# Xenopus laevis nmt1.L, Glycylpeptide N-tetradecanoyltransferase [Q7ZYT2]

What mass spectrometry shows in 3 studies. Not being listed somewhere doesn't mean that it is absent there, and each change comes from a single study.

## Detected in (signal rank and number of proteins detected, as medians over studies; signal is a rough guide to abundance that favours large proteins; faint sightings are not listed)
- oocytes	rank 680 of 5100 (1 study)
- animal cap blastomeres	rank 330 of 740 (1 study)

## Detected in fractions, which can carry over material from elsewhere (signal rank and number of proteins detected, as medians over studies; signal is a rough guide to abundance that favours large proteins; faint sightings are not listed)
- egg extract, sucrose gradient fraction	rank 460 of 2000 (1 study)